TMED4, Transmembrane p24 trafficking protein 4 in Equus caballus

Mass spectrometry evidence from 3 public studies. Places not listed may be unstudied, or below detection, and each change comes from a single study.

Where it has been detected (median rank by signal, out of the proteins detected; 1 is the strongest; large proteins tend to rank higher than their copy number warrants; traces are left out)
articular cartilage | rank 270 of 3000 (1 study)
superficial digital flexor tendon | rank 780 of 4600 (1 study)
common digital extensor tendon | rank 940 of 3800 (1 study)
deep digital flexor tendon | rank 980 of 3900 (1 study)
left ventricle | rank 1200 of 4500 (1 study)
right ventricle | rank 1200 of 4600 (1 study)
left atrium | rank 1200 of 4500 (1 study)
right atrium | rank 1300 of 4800 (1 study)